**Equus caballus LTA4H Leukotriene A(4) hydrolase [A0A5F5PKI9]**

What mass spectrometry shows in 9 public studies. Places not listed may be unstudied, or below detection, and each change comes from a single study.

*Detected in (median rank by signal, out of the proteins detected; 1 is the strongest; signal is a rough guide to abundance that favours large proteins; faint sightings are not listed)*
  right atrium: rank 440 of 3900 (2 studies, 410 to 470)
  left atrium: rank 400 of 3100 (3 studies, 380 to 430)
  right ventricle: rank 510 of 4600 (1 study)
  left ventricle: rank 480 of 3600 (2 studies, 390 to 570)
  dental pulp: rank 460 of 880 (1 study)
  deep digital flexor tendon: rank 1000 of 3900 (1 study)
  common digital extensor tendon: rank 1000 of 3800 (1 study)
  superficial digital flexor tendon: rank 1100 of 4600 (1 study)
  endometrium: rank 780 of 2000 (1 study)
  articular cartilage: rank 1400 of 3000 (1 study)
  myofibroblasts: rank 1600 of 3200 (1 study)

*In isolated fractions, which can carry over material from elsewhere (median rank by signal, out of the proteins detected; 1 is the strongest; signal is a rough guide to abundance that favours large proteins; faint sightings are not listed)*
  blood plasma, depleted of abundant proteins: rank 170 of 930 (1 study)